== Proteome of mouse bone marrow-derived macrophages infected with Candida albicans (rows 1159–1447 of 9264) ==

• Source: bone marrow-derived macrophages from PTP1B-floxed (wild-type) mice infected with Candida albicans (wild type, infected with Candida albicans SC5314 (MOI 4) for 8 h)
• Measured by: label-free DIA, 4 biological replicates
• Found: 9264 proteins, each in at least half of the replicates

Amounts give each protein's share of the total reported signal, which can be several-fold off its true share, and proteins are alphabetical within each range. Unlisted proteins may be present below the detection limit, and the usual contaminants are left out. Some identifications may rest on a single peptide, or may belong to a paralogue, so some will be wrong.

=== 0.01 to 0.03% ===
• Abce1, ATP-binding cassette sub-family E member 1
• Abcf1, ATP-binding cassette sub-family F member 1
• Acat2, Acetyl-CoA acetyltransferase, cytosolic
• ADE12, Adenylosuccinate synthetase from Candida albicans
• Ahcyl2, Putative adenosylhomocysteinase 3
• Anp32b, Acidic leucine-rich nuclear phosphoprotein 32 family member B
• Arhgef7, Rho guanine nucleotide exchange factor 7
• ARO1, Pentafunctional AROM polypeptide from Candida albicans
• ARO8, Bifunctional 2-aminoadipate transaminase/aromatic-amino-acid:2-oxoglutarate transaminase from Candida albicans
• Atl3, Atlastin-3
• Atp5mg, ATP synthase F(0) complex subunit g, mitochondrial
• Bax, Apoptosis regulator BAX
• Bcap31, B-cell receptor-associated protein 31
• BGL2, Glucan 1,3-beta-glucosidase BGL2 from Candida albicans
• Cacybp, Calcyclin-binding protein
• Caprin1, Caprin-1
• Cars1, Cysteine--tRNA ligase, cytoplasmic
• Cdc37, Hsp90 co-chaperone Cdc37
• Chd4, Chromodomain-helicase-DNA-binding protein 4
• Chmp4b, Charged multivesicular body protein 4b
• Cmpk2, UMP-CMP kinase 2, mitochondrial
• Colgalt1, Procollagen galactosyltransferase 1
• Copg2, Coatomer subunit gamma-2
• COX13, Cytochrome c oxidase subunit from Candida albicans
• Creg1, Protein CREG1
• Ctnnd1, Catenin delta-1
• Ctsl, Procathepsin L
• Ddhd2, Triacylglycerol hydrolase DDHD2
• DDR48, Stress protein DDR48 from Candida albicans
• Ddx39b, Spliceosome RNA helicase Ddx39b
• Ddx6, Probable ATP-dependent RNA helicase DDX6
• DED1, ATP-dependent RNA helicase DED1 from Candida albicans
• Dhrs1, Dehydrogenase/reductase SDR family member 1
• Dnajb11, DnaJ homolog subfamily B member 11
• Dnm1l, Dynamin-1-like protein
• Dnmt1, DNA (cytosine-5)-methyltransferase 1
• Dnpep, Aspartyl aminopeptidase
• DUG1, Cys-Gly metallodipeptidase DUG1 from Candida albicans
• Echs1, Enoyl-CoA hydratase, mitochondrial
• Eif3f, Eukaryotic translation initiation factor 3 subunit F
• Eif3h, Eukaryotic translation initiation factor 3 subunit H
• Eif5b, Eukaryotic translation initiation factor 5B
• Eif6, Eukaryotic translation initiation factor 6
• Epb41l1, Band 4.1-like protein 1
• Eps15, Epidermal growth factor receptor substrate 15
• Ezr, Ezrin
• Fkbp15, FK506-binding protein 15
• Fkbp4, Peptidyl-prolyl cis-trans isomerase FKBP4
• FRP3, Putative ammonium permease from Candida albicans
• FRS1, phenylalanine--tRNA ligase from Candida albicans
• Fubp1, Far upstream element-binding protein 1
• GCV3, Glycine cleavage system H protein from Candida albicans
• Glrx, Glutaredoxin-1
• Gmip, GEM-interacting protein
• GPX2, Glutathione peroxidase from Candida albicans
• GRE3, D-xylose reductase from Candida albicans
• Gripap1, GRIP1-associated protein 1
• Gsdmd, Gasdermin-D
• Gspt1, Eukaryotic peptide chain release factor GTP-binding subunit ERF3A
• GUA1, GMP synthase [glutamine-hydrolyzing] from Candida albicans
• Hpcal1, Hippocalcin-like protein 1
• Hsd17b10, 3-hydroxyacyl-CoA dehydrogenase type-2
• Hspa2, Heat shock-related 70 kDa protein 2
• Hsph1, Heat shock protein 105 kDa
• Idh3a, Isocitrate dehydrogenase [NAD] subunit alpha, mitochondrial
• Ipo7, Importin-7
• Isyna1, Inositol-3-phosphate synthase 1
• Itgav, Integrin alpha-V
• Kpna2, Importin subunit alpha-1
• KRE30, ATP-binding cassette family ATPase from Candida albicans
• Lrrfip1, Leucine-rich repeat flightless-interacting protein 1
• Manf, Mesencephalic astrocyte-derived neurotrophic factor
• Mcm3, DNA replication licensing factor MCM3
• Mmaa, Methylmalonic aciduria type A homolog, mitochondrial
• Msto1, Protein misato homolog 1
• Mtdh, Protein LYRIC
• Mtmr10, Myotubularin-related protein 10
• Nans, N-acetylneuraminate-9-phosphate synthase
• Ndufa4, Cytochrome c oxidase subunit NDUFA4
• Nnt, NAD(P) transhydrogenase, mitochondrial
• Nsun2, RNA cytosine C(5)-methyltransferase NSUN2
• orf19.13509, RRM domain-containing protein from Candida albicans
• Otub1, Ubiquitin thioesterase OTUB1
• Parp14, Protein mono-ADP-ribosyltransferase PARP14
• Pck2, Phosphoenolpyruvate carboxykinase [GTP], mitochondrial
• Pdhb, Pyruvate dehydrogenase E1 component subunit beta, mitochondrial
• PGA63, Protein transport protein SEC31 from Candida albicans
• Pgm1, Phosphoglucomutase-1
• Pik3ap1, Phosphoinositide 3-kinase adapter protein 1
• Pitpnb, Phosphatidylinositol transfer protein beta isoform
• Pmf1, Polyamine-modulated factor 1
• Prrc2c, Protein PRRC2C
• PRT1, Eukaryotic translation initiation factor 3 subunit B from Candida albicans
• PRX1, Thioredoxin peroxidase from Candida albicans
• Psmb6, Proteasome subunit beta type-6
• Psmc4, 26S proteasome regulatory subunit 6B
• PTP3, Tyrosine protein phosphatase from Candida albicans
• Ptpa, Serine/threonine-protein phosphatase 2A activator
• Rab10, Ras-related protein Rab-10
• Rab18, Ras-related protein Rab-18
• Rab43, Ras-related protein Rab-43
• Rab6a, Ras-related protein Rab-6A
• Raly, RNA-binding protein Raly
• Ranbp2, E3 SUMO-protein ligase RanBP2
• Rangap1, Ran GTPase-activating protein 1
• Rap1gds1, Rap1 GTPase-GDP dissociation stimulator 1
• Rbbp4, Histone-binding protein RBBP4
• Rbm3, RNA-binding protein 3
• Rbmxl1, RNA binding motif protein, X-linked-like-1
• RBP1, FK506-binding protein 1 from Candida albicans
• Rbsn, Rabenosyn-5
• Rigi, Antiviral innate immune response receptor RIG-I
• Rpl29, Large ribosomal subunit protein eL29
• Rpl37a, Large ribosomal subunit protein eL43
• RPP2A, Ribosomal protein P2A from Candida albicans
• Rragc, Ras-related GTP-binding protein C
• Rtcb, RNA-splicing ligase RtcB homolog
• Rtn3, Reticulon-3
• Sar1b, Small COPII coat GTPase SAR1B
• SEC21, Coatomer subunit gamma from Candida albicans
• SEC24, Protein transport protein SEC24 from Candida albicans
• SEC4, Ras-related protein SEC4 from Candida albicans
• Septin11, Septin-11
• Serpinb9, Leukocyte elastase inhibitor
• Sf3b2, Splicing factor 3B subunit 2
• SFC1, Mitochondrial thiamine pyrophosphate carrier 1 from Candida albicans
• Sh3gl1, Endophilin-A2
• Sh3pxd2b, SH3 and PX domain-containing protein 2B
• SHM1, Serine hydroxymethyltransferase from Candida albicans
• Slc25a12, Electrogenic aspartate/glutamate antiporter SLC25A12, mitochondrial
• Slc37a2, Glucose-6-phosphate exchanger SLC37A2
• Slk, STE20-like serine/threonine-protein kinase
• Snap23, Synaptosomal-associated protein 23
• Snrpd3, Small nuclear ribonucleoprotein Sm D3
• Snx6, Sorting nexin-6
• Sod2, Superoxide dismutase [Mn], mitochondrial
• Spag9, C-Jun-amino-terminal kinase-interacting protein 4
• Sri, Sorcin
• Ssr4, Translocon-associated protein subunit delta
• Strap, Serine-threonine kinase receptor-associated protein
• Sugt1, Protein SGT1 homolog
• SUI2, Translation initiation factor eIF2 subunit alpha from Candida albicans
• Surf4, Surfeit locus protein 4
• Tapbp, Tapasin
• Tmed9, Transmembrane emp24 domain-containing protein 9
• Tnpo1, Transportin-1
• TOM40, Translocase of outer membrane 40 kDa subunit from Candida albicans
• Top2a, DNA topoisomerase 2-alpha
• TRP5, Tryptophan synthase from Candida albicans
• Trpv2, Transient receptor potential cation channel subfamily V member 2
• Vac14, Protein VAC14 homolog
• Vamp3, Vesicle-associated membrane protein 3
• Wasf2, Actin-binding protein WASF2
• Washc5, WASH complex subunit 5
• Xpnpep1, Xaa-Pro aminopeptidase 1
• Yars1, Tyrosine--tRNA ligase, cytoplasmic
• ZUO1, Zuotin from Candida albicans
• Zyx, Zyxin

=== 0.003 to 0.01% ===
• Abcd1, ATP-binding cassette sub-family D member 1 from Mus musculus
• Abr, Active breakpoint cluster region-related protein from Mus musculus
• Acaca, Acetyl-CoA carboxylase 1 from Mus musculus
• Acot7, Cytosolic acyl coenzyme A thioester hydrolase from Mus musculus
• Aifm1, Apoptosis-inducing factor 1, mitochondrial from Mus musculus
• Aimp1, Aminoacyl tRNA synthase complex-interacting multifunctional protein 1 from Mus musculus
• Aldh1l1, Cytosolic 10-formyltetrahydrofolate dehydrogenase from Mus musculus
• ALS3, Agglutinin-like protein 3 from Candida albicans
• Apex1, DNA repair nuclease/redox regulator APEX1 from Mus musculus
• Api5, Apoptosis inhibitor 5 from Mus musculus
• Arl6ip5, PRA1 family protein 3 from Mus musculus
• Arl8b, ADP-ribosylation factor-like protein 8B from Mus musculus
• ARO3, Phospho-2-dehydro-3-deoxyheptonate aldolase from Candida albicans
• Atox1, Copper transport protein ATOX1 from Mus musculus
• Atp5me, ATP synthase F(0) complex subunit e, mitochondrial from Mus musculus
• Bcat2, Branched-chain-amino-acid aminotransferase, mitochondrial from Mus musculus
• Blmh, Bleomycin hydrolase from Mus musculus
• Calu, Calumenin from Mus musculus
• CBR1, NADH-cytochrome b5 reductase 1 from Candida albicans
• Cbr1, Carbonyl reductase [NADPH] 1 from Mus musculus
• Ccdc22, Coiled-coil domain-containing protein 22 from Mus musculus
• CCP1, Cytochrome c peroxidase, mitochondrial from Candida albicans
• CCT2, CCT-beta from Candida albicans
• Cd84, SLAM family member 5 from Mus musculus
• CDC10, Cell division control protein 10 from Candida albicans
• Cep162, Centrosomal protein of 162 kDa from Mus musculus
• Ckap5, Cytoskeleton-associated protein 5 from Mus musculus
• Cnbp, CCHC-type zinc finger nucleic acid binding protein from Mus musculus
• CPR3, Peptidyl-prolyl cis-trans isomerase from Candida albicans
• Cyria, CYFIP-related Rac1 interactor A from Mus musculus
• Dlst, Dihydrolipoyllysine-residue succinyltransferase component of 2-oxoglutarate dehydrogenase complex, mitochondrial from Mus musculus
• Dock10, Dedicator of cytokinesis protein 10 from Mus musculus
• DPM1, Dolichol-phosphate mannosyltransferase subunit 1 from Candida albicans
• Dpp7, Dipeptidyl peptidase 2 from Mus musculus
• Ecpas, Proteasome adapter and scaffold protein ECM29 from Mus musculus
• Eif2a, Eukaryotic translation initiation factor 2A from Mus musculus
• Eif3m, Eukaryotic translation initiation factor 3 subunit M from Mus musculus
• Eif4b, Eukaryotic translation initiation factor 4B from Mus musculus
• Eif4h, Eukaryotic translation initiation factor 4H from Mus musculus
• Elob, Elongin-B from Mus musculus
• ERF1, Translation termination factor eRF1 from Candida albicans
• Erp44, Endoplasmic reticulum resident protein 44 from Mus musculus
• Ewsr1, RNA-binding protein EWS from Mus musculus
• Fau, Ubiquitin-like FUBI-ribosomal protein eS30 fusion protein from Mus musculus
• Fcgr1, High affinity immunoglobulin gamma Fc receptor I from Mus musculus
• FRS2, phenylalanine--tRNA ligase from Candida albicans
• Gapvd1, GTPase-activating protein and VPS9 domain-containing protein 1 from Mus musculus
• Gba1, Lysosomal acid glucosylceramidase from Mus musculus
• GLN1, Glutamine synthetase from Candida albicans
• Gltp, Glycolipid transfer protein from Mus musculus
• Gmfb, Glia maturation factor beta from Mus musculus
• GSP1, GTP-binding nuclear protein from Candida albicans
• GUT2, Glycerol-3-phosphate dehydrogenase from Candida albicans
• HGT1, High-affinity glucose transporter 1 from Candida albicans
• HIS1, ATP phosphoribosyltransferase from Candida albicans
• Hmga1, High mobility group protein HMG-I/HMG-Y from Mus musculus
• Hmgb2, High mobility group protein B2 from Mus musculus
• Hpgds, Hematopoietic prostaglandin D synthase from Mus musculus
• HYR1, Hyphally regulated cell wall protein 1 from Candida albicans
• Icam1, Intercellular adhesion molecule 1 from Mus musculus
• Itga5, Integrin alpha-5 from Mus musculus
• Lap3, Cytosol aminopeptidase from Mus musculus
• LYS1, Saccharopine dehydrogenase [NAD(+), L-lysine-forming] from Candida albicans
• Man2a1, Alpha-mannosidase 2 from Mus musculus
• MBF1, Multiprotein-bridging factor 1 from Candida albicans
• Mcm5, DNA replication licensing factor MCM5 from Mus musculus
• Mcm6, DNA replication licensing factor MCM6 from Mus musculus
• MES1, methionine--tRNA ligase from Candida albicans
• Mtch2, Mitochondrial carrier homolog 2 from Mus musculus
• Mthfd1l, Monofunctional C1-tetrahydrofolate synthase, mitochondrial from Mus musculus
• Myh14, Myosin-14 from Mus musculus
• Myo18a, Unconventional myosin-XVIIIa from Mus musculus
• MYO2, Myosin 2 from Candida albicans
• Naa15, N-alpha-acetyltransferase 15, NatA auxiliary subunit from Mus musculus
• Naga, Alpha-N-acetylgalactosaminidase from Mus musculus
• Nap1l4, Nucleosome assembly protein 1-like 4 from Mus musculus
• Ncstn, Nicastrin from Mus musculus
• Nmt1, Glycylpeptide N-tetradecanoyltransferase 1 from Mus musculus
• Nqo2, Ribosyldihydronicotinamide dehydrogenase [quinone] from Mus musculus
• Nsdhl, Sterol-4-alpha-carboxylate 3-dehydrogenase, decarboxylating from Mus musculus
• Nup93, Nuclear pore complex protein Nup93 from Mus musculus
• Oat, Ornithine aminotransferase, mitochondrial from Mus musculus
• orf19.7215.3, 10 kDa heat shock protein, mitochondrial from Candida albicans
• orf19.8967, RRM domain-containing protein from Candida albicans
• P2rx4, P2X purinoceptor 4 from Mus musculus
• Pacsin2, Protein kinase C and casein kinase substrate in neurons protein 2 from Mus musculus
• Parp1, Poly [ADP-ribose] polymerase 1 from Mus musculus
• PHB2, Prohibitin from Candida albicans
• Phgdh, D-3-phosphoglycerate dehydrogenase from Mus musculus
• Pik3c3, Phosphatidylinositol 3-kinase catalytic subunit type 3 from Mus musculus
• Pitrm1, Presequence protease, mitochondrial from Mus musculus
• Plaa, Phospholipase A-2-activating protein from Mus musculus
• Pmm2, Phosphomannomutase 2 from Mus musculus
• POX1-3, Acyl-coenzyme A oxidase from Candida albicans
• Ppp1r18, Phostensin from Mus musculus
• Prmt1, Protein arginine N-methyltransferase 1 from Mus musculus
• Psmd4, 26S proteasome non-ATPase regulatory subunit 4 from Mus musculus
• Psmd8, 26S proteasome non-ATPase regulatory subunit 8 from Mus musculus
• Rap2a, Ras-related protein Rap-2a from Mus musculus
• Rbm14, RNA-binding protein 14 from Mus musculus
• RPG1A, Eukaryotic translation initiation factor 3 subunit A from Candida albicans
• Rpl36a, Large ribosomal subunit protein eL42 from Mus musculus
• RPL37B, Large ribosomal subunit protein eL37 from Candida albicans
• Rps29, Small ribosomal subunit protein uS14 from Mus musculus
• S100a11, Protein S100-A11 from Mus musculus
• SAR1, Small COPII coat GTPase SAR1 from Candida albicans
• Sdhb, Succinate dehydrogenase [ubiquinone] iron-sulfur subunit, mitochondrial from Mus musculus
• Sec23a, Protein transport protein Sec23A from Mus musculus
• SEC27, Coatomer subunit beta' from Candida albicans
• Sec61a1, Protein transport protein Sec61 subunit alpha isoform 1 from Mus musculus
• Set, Protein SET from Mus musculus
• Sf3a1, Splicing factor 3A subunit 1 from Mus musculus
• Shtn1, Shootin-1 from Mus musculus
• Skic3, Superkiller complex protein 3 from Mus musculus
• Soat1, Sterol O-acyltransferase 1 from Mus musculus
• SOD3, Superoxide dismutase from Candida albicans
• Stx12, Syntaxin-12 from Mus musculus
• Sucla2, Succinate--CoA ligase [ADP-forming] subunit beta, mitochondrial from Mus musculus
• SUR7, Protein SUR7 from Candida albicans
• Synj1, Synaptojanin-1 from Mus musculus
• Tecpr1, Tectonin beta-propeller repeat-containing protein 1 from Mus musculus
• THR4, threonine synthase from Candida albicans
• Tom1, Target of Myb1 membrane trafficking protein from Mus musculus
• Tomm34, Mitochondrial import receptor subunit TOM34 from Mus musculus
• Tpr, Nucleoprotein TPR from Mus musculus
• TRX1, Thioredoxin from Candida albicans
• VMA4, H(+)-transporting V1 sector ATPase subunit E from Candida albicans
• Vps11, Vacuolar protein sorting-associated protein 11 homolog from Mus musculus
• Vps35l, VPS35 endosomal protein-sorting factor-like from Mus musculus
• Wars1, Tryptophan--tRNA ligase, cytoplasmic from Mus musculus
• Ybx3, Y-box-binding protein 3 from Mus musculus